Calcium-dependent protein kinase 8 (CPK8), Arabidopsis thaliana [Q42438]

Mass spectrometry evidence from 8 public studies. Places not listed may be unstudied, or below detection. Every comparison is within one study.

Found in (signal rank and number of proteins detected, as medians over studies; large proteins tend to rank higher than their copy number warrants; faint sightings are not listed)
• cell suspension culture | rank 3300 of 4800 (1 study)
• root | rank 4700 of 7100 (2 studies, 4300 to 5200)
• whole plant | rank 7000 of 10000 (1 study)

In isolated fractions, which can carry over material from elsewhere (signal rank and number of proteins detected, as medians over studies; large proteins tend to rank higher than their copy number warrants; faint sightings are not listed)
• cultured cells, clathrin-coated vesicles | rank 520 of 3400 (1 study)
• root, plasma membrane | rank 1100 of 4800 (1 study)

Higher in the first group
• nitrogen starvation vs control with nitrogen, in Arabidopsis thaliana Col-0 plants: quantified only in nitrogen starvation (n=4)

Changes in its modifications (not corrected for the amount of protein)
• Y27 and/or T38 phosphorylation (Q42438): phosphate vs phosphate-starved, in Arabidopsis thaliana suspension cell cultures: quantified only in phosphate (n=4)
• Y27 and/or T38 phosphorylation (Q42438): phosphate vs phosphite, in Arabidopsis thaliana suspension cell cultures: 4.3x higher (n=3)